Title: Caenorhabditis elegans M142.8 Protein-lysine N-methyltransferase M142.8

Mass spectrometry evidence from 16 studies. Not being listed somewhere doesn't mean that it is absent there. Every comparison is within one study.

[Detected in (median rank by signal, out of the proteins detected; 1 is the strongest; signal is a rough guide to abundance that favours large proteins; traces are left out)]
  embryo — rank 1100 of 1900 (1 study)
  gonad — rank 1700 of 2700 (1 study)
  whole organism — rank 2400 of 4500 (5 studies, 1100 to 2500)
  whole body — rank 2700 of 5200 (3 studies, 2100 to 2800)
  L4 larva — rank 3100 of 6000 (1 study)
  whole animal — rank 3200 of 6000 (1 study)
  young adult — rank 3000 of 4900 (1 study)

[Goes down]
  insoluble protein aggregates from Caenorhabditis elegans | day 6 vs day 0, wild type | 1.8-fold (n=3)
  whole adult C. elegans worms | day 15 vs day 1 of adulthood, wild type | 2.1-fold (n=4)
  1-day-old adult Caenorhabditis elegans sek-1 mutant worms | cisplatin (300 ug/ml, 6 h) vs untreated, in sek-1 mutants | 1.3-fold (n=4)